Title: Q9VA71, FI19924p1, Drosophila melanogaster

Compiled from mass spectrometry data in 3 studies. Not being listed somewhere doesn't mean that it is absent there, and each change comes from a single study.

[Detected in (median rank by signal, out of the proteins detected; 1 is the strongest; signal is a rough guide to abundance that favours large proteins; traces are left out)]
testis  no. 2800 of 5700 (1 study)
larva  no. 3400 of 5000 (1 study)
prepupa  no. 4100 of 6900 (1 study)

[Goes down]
P. entomophila infection (16 h) vs uninfected [dissected guts of adult female Drosophila melanogaster]: 1.9x (n=5)